# Bordetella pertussis ptlH, Type IV secretion system protein PtlH

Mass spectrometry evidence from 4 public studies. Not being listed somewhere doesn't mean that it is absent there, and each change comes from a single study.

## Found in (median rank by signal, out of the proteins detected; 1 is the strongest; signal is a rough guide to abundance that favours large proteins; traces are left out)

cultured cells — no. 850 of 1500 (2 studies, 750 to 960)

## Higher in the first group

hfq deletion vs wild type, both in iron-depleted medium [Bordetella pertussis Tohama I cultured in Steiner-Scholte medium]: quantified only in hfq mutant iron-depleted (n=4)
iron-depleted vs iron-replete medium, hfq mutant [Bordetella pertussis Tohama I cultured in Steiner-Scholte medium]: quantified only in hfq mutant iron-depleted (n=4)

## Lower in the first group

50 mM MgSO4 modulating conditions vs non-modulating conditions, in wild type [Bordetella pertussis Tohama I cells grown in Stainer-Scholte medium]: 9.3-fold (n=5)